Felis catus PPT1 Palmitoyl-protein thioesterase 1 [A0ABI8AIZ6]

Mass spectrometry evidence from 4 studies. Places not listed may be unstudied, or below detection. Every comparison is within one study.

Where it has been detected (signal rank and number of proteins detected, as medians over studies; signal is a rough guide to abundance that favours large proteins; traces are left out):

• oocytes; #1100 of 3200 (1 study)
• renal medulla; #1100 of 2400 (1 study)
• connective tissue; #920 of 1800 (1 study)
• brain; #900 of 1300 (1 study)